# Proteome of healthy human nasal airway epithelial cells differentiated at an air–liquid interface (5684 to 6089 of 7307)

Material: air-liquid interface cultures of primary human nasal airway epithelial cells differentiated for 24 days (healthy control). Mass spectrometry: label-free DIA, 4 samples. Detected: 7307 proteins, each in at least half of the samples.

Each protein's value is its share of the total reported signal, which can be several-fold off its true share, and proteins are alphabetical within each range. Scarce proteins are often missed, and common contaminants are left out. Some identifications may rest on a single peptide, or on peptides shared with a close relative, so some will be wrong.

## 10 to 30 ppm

| Gene | Accession | Name |
| --- | --- | --- |
| ACTR3B | Q9P1U1 | Actin-related protein 3B |
| AKAP17A | Q02040 | A-kinase anchor protein 17A |
| ALS2 | Q96Q42 | Alsin |
| ALS2CL | Q60I27 | ALS2 C-terminal-like protein |
| ANKIB1 | Q9P2G1 | Ankyrin repeat and IBR domain-containing protein 1 |
| ARHGEF38 | Q9NXL2 | Rho guanine nucleotide exchange factor 38 |
| ARL15 | Q9NXU5 | ADP-ribosylation factor-like protein 15 |
| ATP7A | Q04656 | Copper-transporting ATPase 1 |
| B4GALT5 | O43286 | Beta-1,4-galactosyltransferase 5 |
| BTN3A3 | O00478 | Butyrophilin subfamily 3 member A3 |
| C17orf75 | Q9HAS0 | Protein Njmu-R1 |
| CABCOCO1 | Q8IVU9 | Ciliary-associated calcium-binding coiled-coil protein 1 |
| CASP10 | Q92851 | Caspase-10 |
| CCDC69 | A6NI79 | Coiled-coil domain-containing protein 69 |
| CEBPZOS | A8MTT3 | Protein CEBPZOS |
| CENPB | P07199 | Major centromere autoantigen B |
| CFAP65 | Q6ZU64 | Cilia- and flagella-associated protein 65 |
| CFAP74 | Q9C0B2 | Cilia- and flagella-associated protein 74 |
| CHUK | O15111 | Inhibitor of nuclear factor kappa-B kinase subunit alpha |
| CNOT4 | O95628 | CCR4-NOT transcription complex subunit 4 |
| COQ10B | Q9H8M1 | Coenzyme Q-binding protein COQ10 homolog B, mitochondrial |
| COX16 | Q9P0S2 | Cytochrome c oxidase assembly protein COX16 homolog, mitochondrial |
| CPM | P14384 | Carboxypeptidase M |
| DCAF13 | Q9NV06 | DDB1- and CUL4-associated factor 13 |
| DCTN6 | O00399 | Dynactin subunit 6 |
| DDX52 | Q9Y2R4 | Probable ATP-dependent RNA helicase DDX52 |
| DENND11 | A4D1U4 | DENN domain-containing protein 11 |
| DGAT1 | O75907 | Diacylglycerol O-acyltransferase 1 |
| DHX37 | Q8IY37 | Probable ATP-dependent RNA helicase DHX37 |
| DIPK2A | Q8NDZ4 | Divergent protein kinase domain 2A |
| DNAH10 | Q8IVF4 | Dynein axonemal heavy chain 10 |
| DNM1 | Q05193 | Dynamin-1 |
| DOCK8 | Q8NF50 | Dedicator of cytokinesis protein 8 |
| DOK1 | Q99704 | Docking protein 1 |
| DTNBP1 | Q96EV8 | Dysbindin |
| DUOXA1 | Q1HG43 | Dual oxidase maturation factor 1 |
| DUS2 | Q9NX74 | tRNA-dihydrouridine(20) synthase [NAD(P)+]-like |
| DYRK2 | Q92630 | Dual specificity tyrosine-phosphorylation-regulated kinase 2 |
| EED | O75530 | Polycomb protein EED |
| EPB41L5 | Q9HCM4 | Band 4.1-like protein 5 |
| ETV3 | P41162 | ETS translocation variant 3 |
| FAM229B | Q4G0N7 | Protein FAM229B |
| FBXO3 | Q9UK99 | F-box only protein 3 |
| FBXW5 | Q969U6 | F-box/WD repeat-containing protein 5 |
| FTO | Q9C0B1 | Alpha-ketoglutarate-dependent dioxygenase FTO |
| GCFC2 | P16383 | Intron Large complex component GCFC2 |
| GDAP2 | Q9NXN4 | Ganglioside-induced differentiation-associated protein 2 |
| GEMIN4 | P57678 | Gem-associated protein 4 |
| GGT6 | Q6P531 | Glutathione hydrolase 6 |
| GOLIM4 | O00461 | Golgi integral membrane protein 4 |
| GORASP1 | Q9BQQ3 | Golgi reassembly-stacking protein 1 |
| GPN1 | Q9HCN4 | GPN-loop GTPase 1 |
| GPR180 | Q86V85 | Integral membrane protein GPR180 |
| HELZ2 | Q9BYK8 | 3'-5' exoribonuclease HELZ2 |
| HSP90AA4P | Q58FG1 | Putative heat shock protein HSP 90-alpha A4 |
| IKBKE | Q14164 | Inhibitor of nuclear factor kappa-B kinase subunit epsilon |
| IL1RAP | Q9NPH3 | Interleukin-1 receptor accessory protein |
| IRAG2 | Q12912 | Inositol 1,4,5-triphosphate receptor associated 2 |
| IRAK1 | P51617 | Interleukin-1 receptor-associated kinase 1 |
| IRS1 | P35568 | Insulin receptor substrate 1 |
| ITGB5 | P18084 | Integrin beta-5 |
| ITGB8 | P26012 | Integrin beta-8 |
| KHDRBS3 | O75525 | KH domain-containing, RNA-binding, signal transduction-associated protein 3 |
| KLHL13 | Q9P2N7 | Kelch-like protein 13 |
| MAEA | Q7L5Y9 | E3 ubiquitin-protein transferase MAEA |
| MARCKSL1 | P49006 | MARCKS-related protein |
| MDN1 | Q9NU22 | Midasin |
| MED13L | Q71F56 | Mediator of RNA polymerase II transcription subunit 13-like |
| MED4 | Q9NPJ6 | Mediator of RNA polymerase II transcription subunit 4 |
| METTL13 | Q8N6R0 | eEF1A lysine and N-terminal methyltransferase |
| MICAL3 | Q7RTP6 | [F-actin]-monooxygenase MICAL3 |
| MPPE1 | Q53F39 | Metallophosphoesterase 1 |
| MRPL52 | Q86TS9 | Large ribosomal subunit protein mL52 |
| NAALADL2 | Q58DX5 | Inactive N-acetylated-alpha-linked acidic dipeptidase-like protein 2 |
| NEDD1 | Q8NHV4 | Protein NEDD1 |
| NEIL1 | Q96FI4 | Endonuclease 8-like 1 |
| NLRP2 | Q9NX02 | NACHT, LRR and PYD domains-containing protein 2 |
| NUDT16 | Q96DE0 | U8 snoRNA-decapping enzyme |
| NUDT6 | P53370 | Nucleoside diphosphate-linked moiety X motif 6 |
| PANK3 | Q9H999 | Pantothenate kinase 3 |
| PARG | Q86W56 | Poly(ADP-ribose) glycohydrolase |
| PDCD11 | Q14690 | Protein RRP5 homolog |
| PDCL | Q13371 | Phosducin-like protein |
| PEA15 | Q15121 | Astrocytic phosphoprotein PEA-15 |
| PISD | Q9UG56 | Phosphatidylserine decarboxylase proenzyme, mitochondrial |
| PLPP3 | O14495 | Phospholipid phosphatase 3 |
| PLXNA2 | O75051 | Plexin-A2 |
| PMM1 | Q92871 | Phosphomannomutase 1 |
| POLR2G | P62487 | DNA-directed RNA polymerase II subunit RPB7 |
| PPP2R1B | P30154 | Serine/threonine-protein phosphatase 2A 65 kDa regulatory subunit A beta isoform |
| PRKCZ | Q05513 | Protein kinase C zeta type |
| PUS7 | Q96PZ0 | Pseudouridylate synthase 7 homolog |
| RALGAPA1 | Q6GYQ0 | Ral GTPase-activating protein subunit alpha-1 |
| RHBDD1 | Q8TEB9 | Rhomboid-related protein 4 |
| RHPN2 | Q8IUC4 | Rhophilin-2 |
| RIN1 | Q13671 | Ras and Rab interactor 1 |
| RIPK2 | O43353 | Receptor-interacting serine/threonine-protein kinase 2 |
| RIPK4 | P57078 | Receptor-interacting serine/threonine-protein kinase 4 |
| RMC1 | Q96DM3 | Regulator of MON1-CCZ1 complex |
| RNF114 | Q9Y508 | E3 ubiquitin-protein ligase RNF114 |
| RPP25 | Q9BUL9 | Ribonuclease P protein subunit p25 |
| RPP25L | Q8N5L8 | Ribonuclease P protein subunit p25-like protein |
| RRM1 | P23921 | Ribonucleoside-diphosphate reductase large subunit |
| SCAF11 | Q99590 | Protein SCAF11 |
| SCAP | Q12770 | Sterol regulatory element-binding protein cleavage-activating protein |
| SDR16C5 | Q8N3Y7 | Epidermal retinol dehydrogenase 2 |
| SEMA3C | Q99985 | Semaphorin-3C |
| SETD1A | O15047 | Histone-lysine N-methyltransferase SETD1A |
| SETX | Q7Z333 | Probable helicase senataxin |
| SFT2D3 | Q587I9 | Vesicle transport protein SFT2C |
| SLC4A2 | P04920 | Anion exchange protein 2 |
| SMARCAL1 | Q9NZC9 | SWI/SNF-related matrix-associated actin-dependent regulator of chromatin subfamily A-like protein 1 |
| SMG6 | Q86US8 | Telomerase-binding protein EST1A |
| SNX8 | Q9Y5X2 | Sorting nexin-8 |
| STAG1 | Q8WVM7 | Cohesin subunit SA-1 |
| STRADA | Q7RTN6 | STE20-related kinase adapter protein alpha |
| TATDN3 | Q17R31 | Deoxyribonuclease TATDN3 |
| TBC1D8 | O95759 | TBC1 domain family member 8 |
| TBCE | Q15813 | Tubulin-specific chaperone E |
| TGOLN2 | O43493 | Trans-Golgi network integral membrane protein 2 |
| TMEM102 | Q8N9M5 | Transmembrane protein 102 |
| TMEM168 | Q9H0V1 | Transmembrane protein 168 |
| TPRKB | Q9Y3C4 | EKC/KEOPS complex subunit TPRKB |
| TSEN54 | Q7Z6J9 | tRNA-splicing endonuclease subunit Sen54 |
| TTC39C | Q8N584 | Tetratricopeptide repeat protein 39C |
| TUFT1 | Q9NNX1 | Tuftelin |
| UBE2Q1 | Q7Z7E8 | Ubiquitin-conjugating enzyme E2 Q1 |
| UQCC1 | Q9NVA1 | Ubiquinol-cytochrome c reductase complex assembly factor 1 |
| USF2 | Q15853 | Upstream stimulatory factor 2 |
| UVRAG | Q9P2Y5 | UV radiation resistance-associated gene protein |
| UXT | Q9UBK9 | Protein UXT |
| VAMP7 | P51809 | Vesicle-associated membrane protein 7 |
| VEZT | Q9HBM0 | Vezatin |
| VGLL4 | Q14135 | Transcription cofactor vestigial-like protein 4 |
| VPS26C | O14972 | Vacuolar protein sorting-associated protein 26C |
| VRK2 | Q86Y07 | Serine/threonine-protein kinase VRK2 |
| WAPL | Q7Z5K2 | Wings apart-like protein homolog |
| ZFAND1 | Q8TCF1 | AN1-type zinc finger protein 1 |
| ZNF330 | Q9Y3S2 | Zinc finger protein 330 |
| ZNF598 | Q86UK7 | E3 ubiquitin-protein ligase ZNF598 |
| ZNF888 | P0CJ79 | Zinc finger protein 888 |

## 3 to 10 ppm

| Gene name | Accession | Description |
| --- | --- | --- |
| ADAT3 | Q96EY9 | Probable inactive tRNA-specific adenosine deaminase-like protein 3 |
| ADCY9 | O60503 | Adenylate cyclase type 9 |
| AFF4 | Q9UHB7 | AF4/FMR2 family member 4 |
| AMT | P48728 | Aminomethyltransferase, mitochondrial |
| ANKRD42 | Q8N9B4 | Ankyrin repeat domain-containing protein 42 |
| ANKRD50 | Q9ULJ7 | Ankyrin repeat domain-containing protein 50 |
| ANKRD54 | Q6NXT1 | Ankyrin repeat domain-containing protein 54 |
| ANXA10 | Q9UJ72 | Annexin A10 |
| AP3M2 | P53677 | AP-3 complex subunit mu-2 |
| APAF1 | O14727 | Apoptotic protease-activating factor 1 |
| ARL6 | Q9H0F7 | ADP-ribosylation factor-like protein 6 |
| ATL1 | Q8WXF7 | Atlastin-1 |
| ATP9B | O43861 | Probable phospholipid-transporting ATPase IIB |
| AUTS2 | Q8WXX7 | Autism susceptibility gene 2 protein |
| AZGP1 | P25311 | Zinc-alpha-2-glycoprotein |
| BAG2 | O95816 | BAG family molecular chaperone regulator 2 |
| BBS5 | Q8N3I7 | BBSome complex member BBS5 |
| BCKDHB | P21953 | 2-oxoisovalerate dehydrogenase subunit beta, mitochondrial |
| BCL10 | O95999 | B-cell lymphoma/leukemia 10 |
| BCL6 | P41182 | B-cell lymphoma 6 protein |
| BST2 | Q10589 | Bone marrow stromal antigen 2 |
| BTD | P43251 | Biotinidase |
| BYSL | Q13895 | Bystin |
| C12orf57 | Q99622 | Protein C10 |
| C15orf40 | Q8WUR7 | UPF0235 protein C15orf40 |
| C18orf21 | Q32NC0 | UPF0711 protein C18orf21 |
| C2orf81 | A6NN90 | Uncharacterized protein C2orf81 |
| CASP9 | P55211 | Caspase-9 |
| CCDC127 | Q96BQ5 | Coiled-coil domain-containing protein 127 |
| CCDC85C | A6NKD9 | Coiled-coil domain-containing protein 85C |
| CDKAL1 | Q5VV42 | Threonylcarbamoyladenosine tRNA methylthiotransferase |
| CDKN2B | P42772 | Cyclin-dependent kinase 4 inhibitor B |
| CDYL | Q9Y232 | Chromodomain Y-like protein |
| CEBPZ | Q03701 | CCAAT/enhancer-binding protein zeta |
| CENPE | Q02224 | Centromere-associated protein E |
| CFI | P05156 | Complement factor I |
| CHMP7 | Q8WUX9 | Charged multivesicular body protein 7 |
| CIMIP1 | Q9H1P6 | Ciliary microtubule inner protein 1 |
| CKS2 | P33552 | Cyclin-dependent kinases regulatory subunit 2 |
| COIL | P38432 | Coilin |
| COMMD6 | Q7Z4G1 | COMM domain-containing protein 6 |
| COX19 | Q49B96 | Cytochrome c oxidase assembly protein COX19 |
| CREBBP | Q92793 | CREB-binding protein |
| CRTAP | O75718 | Cartilage-associated protein |
| CRTC2 | Q53ET0 | CREB-regulated transcription coactivator 2 |
| CSNK1G1 | Q9HCP0 | Casein kinase I isoform gamma-1 |
| CTDNEP1 | O95476 | CTD nuclear envelope phosphatase 1 |
| CWC22 | Q9HCG8 | Pre-mRNA-splicing factor CWC22 homolog |
| CYBC1 | Q9BQA9 | Cytochrome b-245 chaperone 1 |
| CYP4F2 | P78329 | Cytochrome P450 4F2 |
| CYTH1 | Q15438 | Cytohesin-1 |
| DDX24 | Q9GZR7 | ATP-dependent RNA helicase DDX24 |
| DDX51 | Q8N8A6 | ATP-dependent RNA helicase DDX51 |
| DHPS | P49366 | Deoxyhypusine synthase |
| DIAPH2 | O60879 | Protein diaphanous homolog 2 |
| DNAAF9 | Q5TEA3 | Dynein axonemal assembly factor 9 |
| DNAJB14 | Q8TBM8 | DnaJ homolog subfamily B member 14 |
| DOHH | Q9BU89 | Deoxyhypusine hydroxylase |
| EFCAB14 | O75071 | EF-hand calcium-binding domain-containing protein 14 |
| EFNB1 | P98172 | Ephrin-B1 |
| EGLN1 | Q9GZT9 | Egl nine homolog 1 |
| EHD3 | Q9NZN3 | EH domain-containing protein 3 |
| EIF2AK4 | Q9P2K8 | eIF-2-alpha kinase GCN2 |
| EIF4ENIF1 | Q9NRA8 | Eukaryotic translation initiation factor 4E transporter |
| ELF2 | Q15723 | ETS-related transcription factor Elf-2 |
| ENGASE | Q8NFI3 | Cytosolic endo-beta-N-acetylglucosaminidase |
| ENTPD4 | Q9Y227 | Ectonucleoside triphosphate diphosphohydrolase 4 |
| EPHA1 | P21709 | Ephrin type-A receptor 1 |
| EXOG | Q9Y2C4 | Nuclease EXOG, mitochondrial |
| FAIM | Q9NVQ4 | Fas apoptotic inhibitory molecule 1 |
| FAM76B | Q5HYJ3 | Protein FAM76B |
| FAM83F | Q8NEG4 | Protein FAM83F |
| FCHSD2 | O94868 | F-BAR and double SH3 domains protein 2 |
| FDX2 | Q6P4F2 | Ferredoxin-2, mitochondrial |
| FGGY | Q96C11 | FGGY carbohydrate kinase domain-containing protein |
| FHAD1 | B1AJZ9 | Forkhead-associated domain-containing protein 1 |
| FRRS1 | Q6ZNA5 | Ferric-chelate reductase 1 |
| FRYL | O94915 | Protein furry homolog-like |
| FUT2 | Q10981 | Galactoside alpha-(1,2)-fucosyltransferase 2 |
| GATC | O43716 | Glutamyl-tRNA(Gln) amidotransferase subunit C, mitochondrial |
| GATD1 | Q8NB37 | Glutamine amidotransferase-like class 1 domain-containing protein 1 |
| GPR108 | Q9NPR9 | Protein GPR108 |
| GPR39 | O43194 | G-protein coupled receptor 39 |
| HIRIP3 | Q9BW71 | HIRA-interacting protein 3 |
| HLA-DMA | P28067 | HLA class II histocompatibility antigen, DM alpha chain |
| HLA-E | P13747 | HLA class I histocompatibility antigen, alpha chain E |
| HOMEZ | Q8IX15 | Homeobox and leucine zipper protein Homez |
| HPSE | Q9Y251 | Heparanase |
| IFIT5 | Q13325 | Interferon-induced protein with tetratricopeptide repeats 5 |
| IFT20 | Q8IY31 | Intraflagellar transport protein 20 homolog |
| IFT43 | Q96FT9 | Intraflagellar transport protein 43 homolog |
| IGFBP3 | P17936 | Insulin-like growth factor-binding protein 3 |
| IL17RA | Q96F46 | Interleukin-17 receptor A |
| IMPDH1 | P20839 | Inosine-5'-monophosphate dehydrogenase 1 |
| IQCD | Q96DY2 | Dynein regulatory complex protein 10 |
| IRF5 | Q13568 | Interferon regulatory factor 5 |
| ITPRIP | Q8IWB1 | Inositol 1,4,5-trisphosphate receptor-interacting protein |
| KAZN | Q674X7 | Kazrin |
| KDM5C | P41229 | Lysine-specific demethylase 5C |
| KHNYN | O15037 | Protein KHNYN |
| KIF6 | Q6ZMV9 | Kinesin-like protein KIF6 |
| KIFAP3 | Q92845 | Kinesin-associated protein 3 |
| KRTCAP3 | Q53RY4 | Keratinocyte-associated protein 3 |
| LDAF1 | Q96B96 | Lipid droplet assembly factor 1 |
| LDAH | Q9H6V9 | Lipid droplet-associated hydrolase |
| LIPE | Q05469 | Hormone-sensitive lipase |
| LRRC49 | Q8IUZ0 | Leucine-rich repeat-containing protein 49 |
| LRWD1 | Q9UFC0 | Leucine-rich repeat and WD repeat-containing protein 1 |
| LUZP2 | Q86TE4 | Leucine zipper protein 2 |
| MAGED1 | Q9Y5V3 | Melanoma-associated antigen D1 |
| MARVELD2 | Q8N4S9 | MARVEL domain-containing protein 2 |
| MARVELD3 | Q96A59 | MARVEL domain-containing protein 3 |
| METTL14 | Q9HCE5 | N(6)-adenosine-methyltransferase non-catalytic subunit METTL14 |
| MGRN1 | O60291 | E3 ubiquitin-protein ligase MGRN1 |
| MLH1 | P40692 | DNA mismatch repair protein Mlh1 |
| MOB2 | Q70IA6 | MOB kinase activator 2 |
| MRFAP1 | Q9Y605 | MORF4 family-associated protein 1 |
| MRGBP | Q9NV56 | MRG/MORF4L-binding protein |
| MRO | Q9BYG7 | Protein maestro |
| MRPL33 | O75394 | Large ribosomal subunit protein bL33m |
| MRPS17 | Q9Y2R5 | Small ribosomal subunit protein uS17m |
| MSMB | P08118 | Beta-microseminoprotein |
| MTFMT | Q96DP5 | Methionyl-tRNA formyltransferase, mitochondrial |
| MTHFD2 | P13995 | Bifunctional methylenetetrahydrofolate dehydrogenase/cyclohydrolase, mitochondrial |
| MTMR2 | Q13614 | Phosphatidylinositol-3,5-bisphosphate 3-phosphatase MTMR2 |
| MTRES1 | Q9P0P8 | Mitochondrial transcription rescue factor 1 |
| MUC21 | Q5SSG8 | Mucin-21 |
| MZT2B/MZT2A | Q6NZ67 | Mitotic-spindle organizing protein 2B |
| NACC1 | Q96RE7 | Nucleus accumbens-associated protein 1 |
| NAV1 | Q8NEY1 | Neuron navigator 1 |
| NBDY | A0A0U1RRE5 | Negative regulator of P-body association |
| NCKIPSD | Q9NZQ3 | NCK-interacting protein with SH3 domain |
| NCOA3 | Q9Y6Q9 | Nuclear receptor coactivator 3 |
| NDUFAF1 | Q9Y375 | Complex I intermediate-associated protein 30, mitochondrial |
| NFIB | O00712 | Nuclear factor 1 B-type |
| NFYA | P23511 | Nuclear transcription factor Y subunit alpha |
| NGEF | Q8N5V2 | Ephexin-1 |
| NLE1 | Q9NVX2 | Notchless protein homolog 1 |
| NOA1 | Q8NC60 | Nitric oxide-associated protein 1 |
| NOM1 | Q5C9Z4 | Nucleolar MIF4G domain-containing protein 1 |
| NPRL2 | Q8WTW4 | GATOR1 complex protein NPRL2 |
| NR3C1 | P04150 | Glucocorticoid receptor |
| NTN1 | O95631 | Netrin-1 |
| NUB1 | Q9Y5A7 | NEDD8 ultimate buster 1 |
| NUDT4B | A0A024RBG1 | Diphosphoinositol polyphosphate phosphohydrolase NUDT4B |
| NUDT8 | Q8WV74 | Mitochondrial coenzyme A diphosphatase NUDT8 |
| NVL | O15381 | Nuclear valosin-containing protein-like |
| OSBPL5 | Q9H0X9 | Oxysterol-binding protein-related protein 5 |
| PAXIP1 | Q6ZW49 | PAX-interacting protein 1 |
| PCID2 | Q5JVF3 | PCI domain-containing protein 2 |
| PDCL3 | Q9H2J4 | Phosducin-like protein 3 |
| PDK2 | Q15119 | [Pyruvate dehydrogenase (acetyl-transferring)] kinase isozyme 2, mitochondrial |
| PHAX | Q9H814 | Phosphorylated adapter RNA export protein |
| PHC2 | Q8IXK0 | Polyhomeotic-like protein 2 |
| PHF2 | O75151 | Lysine-specific demethylase PHF2 |
| PHYHIP | Q92561 | Phytanoyl-CoA hydroxylase-interacting protein |
| PI4KB | Q9UBF8 | Phosphatidylinositol 4-kinase beta |
| PIK3R1 | P27986 | Phosphatidylinositol 3-kinase regulatory subunit alpha |
| PLEKHA2 | Q9HB19 | Pleckstrin homology domain-containing family A member 2 |
| PMS2P11 | Q13670 | Putative postmeiotic segregation increased 2-like protein 11 |
| POLR2M | P0CAP2 | DNA-directed RNA polymerase II subunit GRINL1A |
| POLR3D | P05423 | DNA-directed RNA polymerase III subunit RPC4 |
| POLR3E | Q9NVU0 | DNA-directed RNA polymerase III subunit RPC5 |
| PPP1R9B | Q96SB3 | Neurabin-2 |
| PREPL | Q4J6C6 | Prolyl endopeptidase-like |
| PRMT3 | O60678 | Protein arginine N-methyltransferase 3 |
| PTP4A1 | Q93096 | Protein tyrosine phosphatase type IVA 1 |
| PUS3 | Q9BZE2 | tRNA pseudouridine(38/39) synthase |
| PXDN | Q92626 | Peroxidasin homolog |
| QRSL1 | Q9H0R6 | Glutamyl-tRNA(Gln) amidotransferase subunit A, mitochondrial |
| RAB23 | Q9ULC3 | Ras-related protein Rab-23 |
| RAB3A | P20336 | Ras-related protein Rab-3A |
| RAVER2 | Q9HCJ3 | Ribonucleoprotein PTB-binding 2 |
| RBBP8NL | Q8NC74 | RBBP8 N-terminal-like protein |
| RETREG2 | Q8NC44 | Reticulophagy regulator 2 |
| RGS12 | O14924 | Regulator of G-protein signaling 12 |
| RILPL2 | Q969X0 | RILP-like protein 2 |
| RNPC3 | Q96LT9 | RNA-binding region-containing protein 3 |
| RPAP1 | Q9BWH6 | RNA polymerase II-associated protein 1 |
| RRP8 | O43159 | Ribosomal RNA-processing protein 8 |
| RSBN1 | Q5VWQ0 | Lysine-specific demethylase 9 |
| RSF1 | Q96T23 | Remodeling and spacing factor 1 |
| SAA1 | P0DJI8 | Serum amyloid A-1 protein |
| SAA2 | P0DJI9 | Serum amyloid A-2 protein |
| SCOC | Q9UIL1 | Short coiled-coil protein |
| SCYL3 | Q8IZE3 | Protein-associating with the carboxyl-terminal domain of ezrin |
| SDHAF2 | Q9NX18 | Succinate dehydrogenase assembly factor 2, mitochondrial |
| SEC22A | Q96IW7 | Vesicle-trafficking protein SEC22a |
| SECISBP2L | Q93073 | Selenocysteine insertion sequence-binding protein 2-like |
| SEL1L3 | Q68CR1 | Protein sel-1 homolog 3 |
| SELENOS | Q9BQE4 | Selenoprotein S |
| SERINC5 | Q86VE9 | Serine incorporator 5 |
| SESN2 | P58004 | Sestrin-2 |
| SESTD1 | Q86VW0 | SEC14 domain and spectrin repeat-containing protein 1 |
| SGMS1 | Q86VZ5 | Phosphatidylcholine:ceramide cholinephosphotransferase 1 |
| SGSM2 | O43147 | Small G protein signaling modulator 2 |
| SLC4A7 | Q9Y6M7 | Sodium bicarbonate cotransporter 3 |
| SMC4 | Q9NTJ3 | Structural maintenance of chromosomes protein 4 |
| SMG1 | Q96Q15 | Serine/threonine-protein kinase SMG1 |
| SMG7 | Q92540 | Nonsense-mediated mRNA decay factor SMG7 |
| SNX14 | Q9Y5W7 | Sorting nexin-14 |
| SPATS2 | Q86XZ4 | Spermatogenesis-associated serine-rich protein 2 |
| SPEF2 | Q9C093 | Sperm flagellar protein 2 |
| STK10 | O94804 | Serine/threonine-protein kinase 10 |
| STK16 | O75716 | Serine/threonine-protein kinase 16 |
| STXBP4 | Q6ZWJ1 | Syntaxin-binding protein 4 |
| SVIP | Q8NHG7 | Small VCP/p97-interacting protein |
| SYF2 | O95926 | Pre-mRNA-splicing factor SYF2 |
| TAB2 | Q9NYJ8 | TGF-beta-activated kinase 1 and MAP3K7-binding protein 2 |
| TAB3 | Q8N5C8 | TGF-beta-activated kinase 1 and MAP3K7-binding protein 3 |
| TAF4 | O00268 | Transcription initiation factor TFIID subunit 4 |
| TAF9 | Q16594 | Transcription initiation factor TFIID subunit 9 |
| TAGLN3 | Q9UI15 | Transgelin-3 |
| TAPBPL | Q9BX59 | Tapasin-related protein |
| TAX1BP1 | Q86VP1 | Tax1-binding protein 1 |
| TBC1D24 | Q9ULP9 | TBC1 domain family member 24 |
| TDRP | Q86YL5 | Testis development-related protein |
| TECPR1 | Q7Z6L1 | Tectonin beta-propeller repeat-containing protein 1 |
| TELO2 | Q9Y4R8 | Telomere length regulation protein TEL2 homolog |
| THAP4 | Q8WY91 | Peroxynitrite isomerase THAP4 |
| THNSL2 | Q86YJ6 | Threonine synthase-like 2 |
| TOR1B | O14657 | Torsin-1B |
| TOR3A | Q9H497 | Torsin-3A |
| TPBG | Q13641 | Trophoblast glycoprotein |
| TPM2 | P07951 | Tropomyosin beta chain |
| TRAF3 | Q13114 | TNF receptor-associated factor 3 |
| TRAPPC10 | P48553 | Trafficking protein particle complex subunit 10 |
| TRIM14 | Q14142 | Tripartite motif-containing protein 14 |
| TRMT2B | Q96GJ1 | tRNA (uracil-5-)-methyltransferase homolog B |
| TRMT61B | Q9BVS5 | tRNA (adenine(58)-N(1))-methyltransferase, mitochondrial |
| TSC22D1 | Q15714 | TSC22 domain family protein 1 |
| TSPAN9 | O75954 | Tetraspanin-9 |
| TUBGCP5 | Q96RT8 | Gamma-tubulin complex component 5 |
| TYW5 | A2RUC4 | tRNA wybutosine-synthesizing protein 5 |
| UBE2S | Q16763 | Ubiquitin-conjugating enzyme E2 S |
| UBL7 | Q96S82 | Ubiquitin-like protein 7 |
| UBR3 | Q6ZT12 | E3 ubiquitin-protein ligase UBR3 |
| UEVLD | Q8IX04 | Ubiquitin-conjugating enzyme E2 variant 3 |
| ULBP2 | Q9BZM5 | UL16-binding protein 2 |
| UNK | Q9C0B0 | RING finger protein unkempt homolog |
| UPF3B | Q9BZI7 | Regulator of nonsense transcripts 3B |
| URM1 | Q9BTM9 | Ubiquitin-related modifier 1 |
| USP13 | Q92995 | Ubiquitin carboxyl-terminal hydrolase 13 |
| USP16 | Q9Y5T5 | Ubiquitin carboxyl-terminal hydrolase 16 |
| USP30 | Q70CQ3 | Ubiquitin carboxyl-terminal hydrolase 30 |
| USP4 | Q13107 | Ubiquitin carboxyl-terminal hydrolase 4 |
| UTP25 | Q68CQ4 | U3 small nucleolar RNA-associated protein 25 homolog |
| VANGL2 | Q9ULK5 | Vang-like protein 2 |
| VPS50 | Q96JG6 | Syndetin |
| WDR45 | Q9Y484 | WD repeat domain phosphoinositide-interacting protein 4 |
| WDR45B | Q5MNZ6 | WD repeat domain phosphoinositide-interacting protein 3 |
| WDR73 | Q6P4I2 | Integrator complex assembly factor WDR73 |
| WFDC2 | Q14508 | WAP four-disulfide core domain protein 2 |
| WWTR1 | Q9GZV5 | WW domain-containing transcription regulator protein 1 |
| XPC | Q01831 | DNA repair protein complementing XP-C cells |
| XYLB | O75191 | Xylulose kinase |
| YTHDF1 | Q9BYJ9 | YTH domain-containing family protein 1 |
| ZFYVE26 | Q68DK2 | Zinc finger FYVE domain-containing protein 26 |
| ZMYM1 | Q5SVZ6 | Zinc finger MYM-type protein 1 |
| ZNF22 | P17026 | Zinc finger protein 22 |
| ZNF451 | Q9Y4E5 | E3 SUMO-protein ligase ZNF451 |
| ZNF574 | Q6ZN55 | Zinc finger protein 574 |
| ZNF703 | Q9H7S9 | Zinc finger protein 703 |
| ZNFX1 | Q9P2E3 | NFX1-type zinc finger-containing protein 1 |
| ZSWIM8 | A7E2V4 | Zinc finger SWIM domain-containing protein 8 |